Aldh – Aldehyde dehydrogenase in Drosophila melanogaster [Q9VLC5]

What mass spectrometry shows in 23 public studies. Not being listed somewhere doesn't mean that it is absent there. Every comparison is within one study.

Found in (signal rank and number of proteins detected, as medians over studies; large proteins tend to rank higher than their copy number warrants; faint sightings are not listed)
- head  #59 of 5300 (3 studies, 36 to 60)
- midgut  #33 of 1400 (3 studies, 15 to 60)
- testis  #73 of 5700 (1 study)
- prepupa  #100 of 6900 (1 study)
- whole body  #76 of 3100 (3 studies, 47 to 87)
- S2 cells  #61 of 1400 (1 study)
- flight muscle  #83 of 2200 (1 study)
- S2 cells (Drosophila melanogaster with Cricket paralysis virus)  #54 of 750 (2 studies, 49 to 59)
- trachea  #53 of 700 (1 study)
- female reproductive tract  #92 of 1700 (1 study)
- embryo  #110 of 1600 (1 study)
- S2R+ cells  #190 of 4200 (1 study)
- larva  #290 of 5100 (2 studies, 77 to 500)
- male accessory gland  #210 of 1500 (1 study)

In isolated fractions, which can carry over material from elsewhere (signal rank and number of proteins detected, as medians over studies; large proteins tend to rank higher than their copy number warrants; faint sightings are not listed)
- L2-4 cells, membranes  #100 of 3900 (1 study)
- brain, mitochondria  #100 of 2000 (1 study)
- L2-4 cells, soluble nuclear extract  #150 of 3800 (1 study)
- L2-4 cells, chromatin  #220 of 3400 (1 study)
- L2-4 cells, cytoplasm  #260 of 3300 (1 study)
- S2 cells, lipid droplets  #440 of 4100 (1 study)
- Kc167 cells, nucleus  #420 of 3600 (1 study)
- L2-4 cells, final pellet  #440 of 3300 (1 study)

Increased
- POLγ exonuclease-deficient mtDNA mutator vs tamas wild-type control [fat body of third instar Drosophila melanogaster larvae]: 1.7-fold (n=4)
- P. entomophila infection (6 h) vs uninfected [dissected guts of adult male Drosophila melanogaster]: 1.7-fold (n=5)
- P. entomophila infection (16 h) vs uninfected [dissected guts of adult male Drosophila melanogaster]: 1.7-fold (n=5)
- P. entomophila infection (16 h) vs uninfected [dissected guts of adult female Drosophila melanogaster]: 1.7-fold (n=5)
- Acetobacter recolonization vs germ-free [whole Drosophila melanogaster flies]: 1.6-fold (n=3)

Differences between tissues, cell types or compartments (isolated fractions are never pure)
- jump muscle vs flight muscle [Drosophila melanogaster]: 2.3-fold lower (n=2)